Title: plectin isoform X24 (XP_020946047.1), Sus scrofa

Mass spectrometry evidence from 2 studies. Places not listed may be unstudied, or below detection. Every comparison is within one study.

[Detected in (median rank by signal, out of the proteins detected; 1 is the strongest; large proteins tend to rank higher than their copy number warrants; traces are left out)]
• skeletal muscle (thigh); #51 of 1700 (1 study)
• skeletal muscle (upper arm); #51 of 1600 (1 study)
• triceps brachii muscle; #67 of 950 (1 study)
• biceps femoris muscle; #68 of 910 (1 study)
• heart; #110 of 1300 (2 studies, 83 to 130)